Pre-mRNA-splicing factor 38B (prpf38b), Danio rerio [Q6P7Y3]

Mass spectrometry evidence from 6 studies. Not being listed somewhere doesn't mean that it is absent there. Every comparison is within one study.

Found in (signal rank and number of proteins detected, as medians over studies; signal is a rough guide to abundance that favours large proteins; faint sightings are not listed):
retina  #940 of 1300 (1 study)
sperm  #1800 of 4700 (1 study)
embryo  #3400 of 7700 (1 study)
larva  #3100 of 6000 (1 study)
larval trunk  #4300 of 6800 (1 study)
PAC2 cells  #4400 of 6400 (1 study)